# Bos taurus GAR1 (H/ACA ribonucleoprotein complex subunit) [F1MRF7]

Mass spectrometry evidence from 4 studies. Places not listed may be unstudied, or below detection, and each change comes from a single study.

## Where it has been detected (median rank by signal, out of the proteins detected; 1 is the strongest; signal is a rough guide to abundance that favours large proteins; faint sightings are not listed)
- blastocyst	no. 1300 of 2000 (1 study)
- testis	no. 2000 of 4400 (1 study)
- granulosa cells	no. 2400 of 4100 (1 study)
- anterior pituitary	no. 2500 of 3800 (1 study)